BT_2090, Methylmalonyl-CoA mutase large subunit, Bacteroides thetaiotaomicron [Q8A5Z6]

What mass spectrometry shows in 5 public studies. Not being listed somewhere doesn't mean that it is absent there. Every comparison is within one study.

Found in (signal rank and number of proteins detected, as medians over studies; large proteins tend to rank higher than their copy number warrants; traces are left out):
- cultured cells | #320 of 1900 (4 studies, 140 to 370)
- cultured cells (Bacteroides thetaiotaomicron with Agathobacter rectalis) | #360 of 2000 (1 study)

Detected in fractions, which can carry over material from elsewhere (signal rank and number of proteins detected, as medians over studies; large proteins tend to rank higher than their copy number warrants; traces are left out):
- cultured cells, membranes | #870 of 3200 (1 study)

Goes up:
- Bacteroides thetaiotaomicron VPI-5482 cultures in minimal medium; mucin vs glucose as sole carbon source: 1.6× (n=3)
- Bacteroides thetaiotaomicron VPI-5482 cultures in minimal medium; soy protein vs glucose as sole carbon source: 1.6× (n=3)